Homo sapiens GMPPA, Mannose-1-phosphate guanylyltransferase regulatory subunit alpha (entries 1 to 265 of 795)

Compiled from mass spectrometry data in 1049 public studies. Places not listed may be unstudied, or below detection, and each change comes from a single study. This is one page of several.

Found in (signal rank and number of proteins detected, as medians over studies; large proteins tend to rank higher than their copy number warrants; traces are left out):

placenta; rank 340 of 2500 (1 study)
blood; rank 430 of 3400 (1 study)
exocrine pancreas; rank 720 of 5800 (2 studies, 540 to 900)
intervertebral disc; rank 380 of 1400 (1 study)
NCI-H660 cells; rank 1100 of 9500 (1 study)
jejunal mucosa; rank 910 of 6400 (1 study)
articular chondrocytes; rank 1000 of 7200 (1 study)
kidney tubules; rank 850 of 5000 (1 study)
jejunal enterocytes; rank 970 of 6200 (1 study)
SW1463 cells; rank 1200 of 8600 (1 study)
jejunal enteroids; rank 1100 of 6700 (1 study)
cultured adipocytes; rank 1100 of 6000 (1 study)
intervertebral disc (Homo sapiens with Mycobacterium tuberculosis); rank 520 of 1400 (1 study)
synovial fibroblasts; rank 1100 of 6000 (1 study)
primary hepatocytes; rank 1100 of 5400 (2 studies, 1000 to 1100)
patient-derived tumoroids; rank 1200 of 6600 (1 study)
SK-MEL-28 cells; rank 1500 of 11000 (1 study)
pancreas; rank 740 of 2600 (7 studies, 200 to 1300)
IMR-90 cells; rank 1300 of 7500 (1 study)
duodenum; rank 520 of 1200 (1 study)
dermal microvascular endothelial cells; rank 1300 of 6700 (2 studies, 1000 to 1500)
U-87 MG cells; rank 1400 of 7400 (3 studies, 1000 to 2800)
choroid plexus organoids; rank 1300 of 6300 (1 study)
bone marrow plasma cells; rank 1100 of 4900 (2 studies, 850 to 1400)
liver sinusoidal endothelial cells; rank 1300 of 6800 (1 study)
SaOS-2 cells; rank 1400 of 7000 (1 study)
pancreatic stellate cells; rank 1100 of 4200 (1 study)
SNU-423 cells; rank 1400 of 6600 (1 study)
dermal lymphatic endothelial cells; rank 1100 of 4600 (1 study)
prostate cancer organoids; rank 1400 of 7100 (1 study)
head and neck squamous cell carcinoma tumor; rank 1600 of 9200 (1 study)
BJ-5ta cells; rank 1400 of 6400 (1 study)
SNU-387 cells; rank 1400 of 6300 (2 studies, 960 to 1800)
bronchial epithelial cells (Homo sapiens with Severe acute respiratory syndrome-related coronavirus); rank 1300 of 5400 (1 study)
SCC61 cells; rank 1000 of 3300 (1 study)
LS180 cells; rank 1900 of 11000 (1 study)
dental pulp stem cells; rank 1200 of 4400 (1 study)
seminal plasma; rank 500 of 780 (1 study)
dermal fibroblasts; rank 1400 of 5700 (9 studies, middle half 1300 to 1800)
1321N1 cells; rank 1900 of 11000 (1 study)
LNCaP cells; rank 1400 of 6300 (5 studies, 1200 to 2400)
bronchial epithelial cells (Homo sapiens with Severe acute respiratory syndrome coronavirus 2); rank 1300 of 5400 (1 study)
cultured cancer cells; rank 1700 of 8300 (1 study)
N/TERT keratinocytes; rank 1300 of 4700 (1 study)
T-REx-293 cells; rank 1700 of 8900 (1 study)
pancreatic neuroendocrine neoplasm; rank 1600 of 7000 (1 study)
organotypic epidermis; rank 1500 of 6700 (1 study)
GAMG cells; rank 1600 of 7000 (2 studies, 1500 to 1600)
vertebra; rank 1400 of 5700 (1 study)
lymphoma cell lines; rank 1800 of 9100 (1 study)
renal proximal tubular epithelial cells (Homo sapiens with BK polyomavirus); rank 1600 of 7500 (1 study)
hepatocytes; rank 1100 of 3500 (7 studies, 850 to 1500)
red blood cells; rank 550 of 840 (3 studies, 480 to 580)
semen; rank 810 of 1800 (1 study)
liver spheroids; rank 1500 of 5900 (1 study)
MRC-5 cells (Homo sapiens with Simian adenovirus Y25 with Severe acute respiratory syndrome coronavirus 2); rank 1500 of 5900 (1 study)
urothelial cells; rank 1700 of 7500 (1 study)
tear fluid; rank 1000 of 2700 (6 studies, 620 to 1400)
colon; rank 1300 of 4400 (6 studies, 670 to 1800)
pancreatic islets; rank 1300 of 4700 (3 studies, 980 to 1500)
AC16 cells; rank 1600 of 6500 (2 studies, 1200 to 2000)
HMy2.C1R cells; rank 1700 of 7700 (1 study)
lentoid bodies; rank 1800 of 8700 (1 study)
OE33 cells; rank 1400 of 5500 (1 study)
enteroids; rank 1600 of 6300 (1 study)
esophagus; rank 1500 of 5800 (3 studies, 1400 to 2300)
renal proximal tubular epithelial cells; rank 1700 of 7500 (1 study)
placenta barrier model; rank 1700 of 7000 (1 study)
liver; rank 1400 of 4700 (21 studies, middle half 1200 to 1700)
low-density neutrophils; rank 1100 of 3200 (1 study)
intestinal organoid monolayers (Homo sapiens with microbial community); rank 1600 of 6300 (1 study)
urothelial cells (Homo sapiens with BK polyomavirus); rank 1700 of 7500 (1 study)
bone marrow mesenchymal stem cells; rank 1300 of 4000 (3 studies, 770 to 1900)
MNT-1 cells; rank 1500 of 5800 (2 studies, 1000 to 2000)
differentiated neural progenitor cells; rank 1600 of 5900 (1 study)
PC-3 cells; rank 1600 of 5800 (10 studies, middle half 1300 to 1600)
rectal cancer; rank 1300 of 4000 (1 study)
SNU-C5 cells (Homo sapiens with Escherichia coli); rank 2000 of 9100 (1 study)
exocrine pancreas parenchyma; rank 1000 of 2500 (1 study)
HCT-15 cells; rank 1500 of 5400 (1 study)
SW1990 cells; rank 1700 of 7000 (1 study)
hepatic stellate cells; rank 1700 of 6400 (1 study)
reticulocytes; rank 710 of 1200 (1 study)
olfactory neuroepithelial cells; rank 1100 of 2900 (1 study)
brain microvascular endothelial cells; rank 1500 of 4900 (5 studies, 1300 to 3200)
SCC13 cells; rank 1400 of 4400 (1 study)
intestinal epithelial cell monolayers; rank 1600 of 5500 (1 study)
DU145 cells; rank 1700 of 6200 (2 studies, 1100 to 2300)
K029A cells; rank 1700 of 6600 (1 study)
ovarian tumor; rank 1800 of 7300 (3 studies, 1600 to 1900)
lung tumor; rank 1500 of 4700 (5 studies, 1400 to 2200)
OECM-1 cells; rank 1800 of 6700 (1 study)
pelvis bone marrow; rank 1600 of 5500 (1 study)
pelvis; rank 1600 of 5400 (1 study)
peripheral blood mononuclear cells; rank 1700 of 5900 (5 studies, 1400 to 2100)
microglia; rank 1900 of 7200 (1 study)
kidney endothelial cells; rank 2000 of 8500 (1 study)
neutrophils; rank 1200 of 3100 (4 studies, 860 to 1400)
hepatocyte spheroids; rank 1200 of 3200 (3 studies, 1100 to 1700)
skin organoid epidermis; rank 1800 of 7100 (1 study)
aortic valve; rank 1400 of 3800 (1 study)
bronchial epithelial cells; rank 1300 of 3700 (3 studies, 900 to 2500)
SD-1 cells; rank 1700 of 5700 (1 study)
A549 cells (Homo sapiens with Simian adenovirus Y25 with Severe acute respiratory syndrome coronavirus 2); rank 1800 of 6400 (1 study)
differentiated neurons; rank 1300 of 3200 (1 study)
MelJuSo cells; rank 1800 of 6700 (1 study)
NCI-H929 cells; rank 2100 of 8500 (1 study)
lung endothelial cells; rank 2100 of 8500 (1 study)
lung; rank 1500 of 4700 (7 studies, 1400 to 2400)
skin fibroblasts; rank 1400 of 4100 (9 studies, middle half 1300 to 1600)
MDA-MB-415 cells; rank 1400 of 4000 (1 study)
internal thoracic artery endothelial cells; rank 1200 of 3000 (1 study)
HFF-1 cells; rank 1500 of 4700 (4 studies, 1300 to 2200)
WM239A cells; rank 1900 of 7200 (1 study)
iPSC-derived macrophages; rank 1600 of 5300 (3 studies, 1600 to 2500)
limbal epithelial stem cells; rank 1500 of 4100 (1 study)
liver endothelial cells; rank 2100 of 8400 (1 study)
MO3.13 cells; rank 1100 of 2400 (2 studies, 850 to 1400)
blood platelets; rank 1400 of 3700 (2 studies, 1300 to 1400)
platelets; rank 1300 of 3500 (5 studies, 1100 to 1700)
sperm; rank 1600 of 5000 (5 studies, 590 to 2000)
monocyte-derived mature dendritic cells; rank 1400 of 3900 (1 study)
melanoma; rank 2000 of 7300 (3 studies, 1800 to 2500)
blood outgrowth endothelial cells; rank 2100 of 8300 (1 study)
gingival fibroblasts (Homo sapiens with Human alphaherpesvirus 1); rank 1700 of 5200 (1 study)
Hep3B2.1-7 cells; rank 1900 of 6600 (1 study)
nasal epithelium ALI culture (Homo sapiens with Severe acute respiratory syndrome coronavirus 2); rank 1500 of 4300 (1 study)
nasal mucosa; rank 1500 of 4000 (1 study)
glioblastoma cells; rank 1900 of 6800 (4 studies, 1400 to 2700)
mesangial cells; rank 1900 of 6800 (1 study)
OPM-2 cells; rank 2100 of 8100 (1 study)
iPSC-derived dopaminergic neurons; rank 2200 of 8800 (1 study)
cardiac endothelial cells; rank 2100 of 8400 (1 study)
Calu-3 cells (Homo sapiens with Severe acute respiratory syndrome coronavirus 2); rank 2000 of 7400 (4 studies, 1500 to 3100)
Merkel cell carcinoma xenograft tumor (Homo sapiens with Mus musculus); rank 2400 of 11000 (1 study)
coronary artery endothelial cells; rank 1600 of 4700 (3 studies, 1200 to 1700)
nasal epithelium ALI culture; rank 1500 of 4300 (1 study)
brain endothelial cells; rank 2200 of 8500 (1 study)
olfactory mucosa; rank 1400 of 3300 (1 study)
tumor; rank 1900 of 6200 (1 study)
BLM cells; rank 2100 of 7700 (1 study)
293T cells (Homo sapiens with Severe acute respiratory syndrome coronavirus 2); rank 2100 of 7600 (1 study)
HFF-1 cells (Homo sapiens with Human betaherpesvirus 5); rank 1700 of 5100 (1 study)
blood neutrophils; rank 1500 of 4000 (7 studies, 1200 to 1900)
UPMM2 cells; rank 1300 of 3000 (1 study)
colorectal cancer organoids; rank 1900 of 6200 (3 studies, 1500 to 3500)
MRC-5 cells; rank 1600 of 4700 (2 studies)
trophectoderm-like cells; rank 2200 of 8600 (1 study)
Huh1 cells; rank 1800 of 5900 (2 studies, 1500 to 2100)
Panc-1 cells; rank 1900 of 6600 (5 studies, 1800 to 3100)
CD8+ T cell clones; rank 1300 of 2800 (1 study)
HFFF2 cells (Homo sapiens with Human betaherpesvirus 5); rank 2000 of 6800 (1 study)
glioblastoma stem cells; rank 1400 of 3400 (1 study)
293T cells; rank 2100 of 7600 (1 study)
NCI-H1975 cells; rank 1800 of 5500 (2 studies, 1600 to 1900)
Huh7 cells (Homo sapiens with SARS coronavirus); rank 1900 of 6500 (1 study)
bone marrow mesenchymal progenitor cells; rank 1400 of 3500 (1 study)
SNU-C5 cells; rank 2100 of 8000 (1 study)
CD8+ T cells; rank 1300 of 2900 (1 study)
NCH82 cells; rank 1200 of 2600 (1 study)
glioma stem cells; rank 2200 of 8500 (2 studies, 1700 to 2700)
left atrium; rank 1800 of 5300 (1 study)
PSN1 cells; rank 2300 of 8900 (1 study)
skin-derived mast cells; rank 1600 of 4100 (1 study)
EA.hy926 cells; rank 2200 of 7900 (2 studies, 1800 to 2600)
cartilage chondrocytes; rank 1400 of 3100 (1 study)
MCF7-TR cells; rank 1400 of 3100 (1 study)
lymphoblastoid cells; rank 1500 of 3600 (2 studies, 1200 to 1800)
LX-2 cells; rank 2100 of 7300 (2 studies, 1900 to 2300)
IGROV1 cells; rank 1800 of 5200 (1 study)
CD8+ CAR-T cells; rank 2000 of 6400 (1 study)
prostate; rank 1200 of 2500 (3 studies, 890 to 1600)
CaOV3 cells; rank 1700 of 5000 (1 study)
VCaP cells; rank 2000 of 6300 (2 studies, 1900 to 2000)
KM12C cells; rank 2000 of 6800 (1 study)
OKF6/TERT1 cells; rank 1600 of 4100 (1 study)
germinal vesicle oocytes; rank 1900 of 6000 (1 study)
monocyte-derived mature dendritic cells (Homo sapiens with Human alphaherpesvirus 1); rank 1500 of 3900 (1 study)
brown adipocytes; rank 1400 of 3100 (1 study)
BT-474 cells; rank 1900 of 5800 (4 studies, 1700 to 2000)
mature monocyte-derived dendritic cells; rank 1500 of 3800 (1 study)
fibroblasts (Homo sapiens with human cytomegalovirus); rank 2000 of 6600 (1 study)
HFF-1 cells (Homo sapiens with Monkeypox virus); rank 1400 of 3000 (1 study)
cerebral organoids; rank 2100 of 6800 (5 studies, 1300 to 3700)
endothelial cells; rank 1600 of 4300 (1 study)
urothelial tumoroids; rank 1500 of 3800 (1 study)
pancreatic tumor; rank 1800 of 5100 (4 studies, 1600 to 2100)
medulloblastoma tumor; rank 2300 of 8300 (1 study)
coronary artery smooth muscle cells; rank 1500 of 3600 (2 studies)
NCI-H2030 cells; rank 1900 of 5600 (2 studies, 1500 to 2200)
Huh7 cells; rank 2200 of 7500 (8 studies, middle half 1800 to 2800)
distal colon; rank 1000 of 1600 (1 study)
KURAMOCHI cells; rank 1800 of 5100 (1 study)
KGN cells; rank 1600 of 4100 (3 studies, 1300 to 1900)
epithelial cells; rank 1400 of 2900 (1 study)
A2780 cells; rank 2000 of 6100 (4 studies, 1300 to 2100)
OV81.2 cells; rank 2200 of 7200 (1 study)
HPAC cells; rank 2000 of 6100 (1 study)
infrarenal aorta; rank 1200 of 2300 (1 study)
bone marrow stromal stem cells; rank 1600 of 3700 (1 study)
kidney; rank 1600 of 3900 (5 studies, 1300 to 2100)
mesenchymal stem cells; rank 2100 of 6800 (3 studies, 970 to 3400)
colon mucosa; rank 1600 of 3700 (4 studies, 1200 to 1700)
MM.1S cells; rank 1900 of 5600 (8 studies, middle half 1600 to 2400)
neuroepithelial stem cells; rank 1500 of 3200 (1 study)
monocyte-derived mature dendritic cells (Homo sapiens with Human alphaherpesvirus 2); rank 1600 of 3900 (1 study)
mature scar; rank 970 of 1400 (1 study)
UPMM3 cells; rank 1500 of 3200 (1 study)
keratinocytes; rank 1700 of 4100 (4 studies, 1100 to 2700)
SKM-1 cells; rank 2000 of 6000 (1 study)
induced neurons; rank 2100 of 6700 (4 studies, 1400 to 3500)
T cells; rank 1600 of 4000 (5 studies, 1300 to 2400)
pancreatic stroma; rank 1900 of 5300 (1 study)
EGI-1 cells; rank 2000 of 5800 (1 study)
gingival crevicular fluid (Homo sapiens with microbial community); rank 1300 of 2500 (1 study)
Huh7 cells (Homo sapiens with MERS coronavirus); rank 2200 of 6900 (1 study)
osteoblasts; rank 2200 of 7100 (1 study)
pancreatic duct-like organoids; rank 1900 of 5200 (2 studies, 1600 to 2100)
umbilical vein endothelial cells; rank 2000 of 5900 (3 studies, 1900 to 2100)
Huh7 cells (Homo sapiens with Severe acute respiratory syndrome coronavirus 2); rank 2000 of 5900 (2 studies)
aortic endothelial cells; rank 2100 of 6100 (2 studies, 1800 to 2300)
NT2-D1 cells; rank 1800 of 4800 (1 study)
iPSC-derived microglia; rank 2100 of 6500 (3 studies, 1400 to 3300)
monocyte-derived macrophages; rank 2000 of 5800 (5 studies, 1900 to 4400)
THP-1 cells (Homo sapiens with Semliki Forest virus); rank 1900 of 4900 (1 study)
iPSC-derived astrocytes; rank 2200 of 6900 (3 studies, 2000 to 3100)
stratum corneum; rank 1600 of 3500 (1 study)
SK-BR-3 cells; rank 2000 of 5600 (1 study)
LPS141 cells; rank 2200 of 6600 (1 study)
HCC1937 cells; rank 1700 of 4100 (1 study)
hESC-derived organoids; rank 2200 of 7200 (1 study)
Huh-7 Lunet cells; rank 1400 of 2700 (1 study)
thyroid gland; rank 1700 of 4100 (2 studies, 1200 to 2300)
CD4+ CAR-T cells; rank 1900 of 5100 (1 study)
granulosa cells; rank 1700 of 4000 (4 studies, 1100 to 1700)
H1792 cells; rank 1400 of 2900 (1 study)
proximal colon; rank 1100 of 1600 (1 study)
liver metastasis; rank 2300 of 7000 (1 study)
thoracic aorta; rank 2200 of 6800 (1 study)
skull; rank 1700 of 4200 (2 studies, 1700 to 1800)
HepG2 cells; rank 2100 of 6200 (19 studies, middle half 1800 to 2500)
colon goblet cells; rank 2200 of 6800 (1 study)
endothelial colony forming cells; rank 2500 of 8300 (1 study)
imBMEP-A cells; rank 1600 of 3500 (1 study)
adipose tissue mast cells; rank 1500 of 3000 (1 study)
RKO cells; rank 2300 of 7000 (5 studies, 1900 to 3900)
hTERT RPE-1 cells; rank 2300 of 7100 (3 studies, 2300 to 2700)
hematopoietic stem cells; rank 1600 of 3500 (1 study)
SK-MEL-147 cells; rank 2400 of 8000 (1 study)
podocytes; rank 1400 of 2700 (2 studies, 1300 to 1500)
honeycomb cyst airway; rank 1600 of 3500 (1 study)
B cells; rank 1900 of 4900 (2 studies, 590 to 3200)
HUVEC-CS cells; rank 2100 of 5900 (1 study)
3D bone model; rank 1600 of 3300 (1 study)
colorectal tumor; rank 1700 of 4000 (5 studies, 1500 to 2700)
occipital cortex; rank 1700 of 3800 (1 study)
AsPC-1 cells; rank 2000 of 5300 (2 studies, 1700 to 2300)
HEK293T cells (Homo sapiens with Severe acute respiratory syndrome coronavirus 2); rank 2000 of 5200 (1 study)
143B cells; rank 1900 of 4500 (1 study)
Jurkat cells; rank 2200 of 6500 (13 studies, middle half 2000 to 2700)
parietal cortex; rank 1700 of 3700 (1 study)
vertebra bone marrow; rank 2000 of 5400 (1 study)
SUM159PT cells; rank 2100 of 5600 (4 studies, 1500 to 2800)
SCaBER cells; rank 2000 of 5400 (1 study)
PL-21 cells; rank 2100 of 5700 (1 study)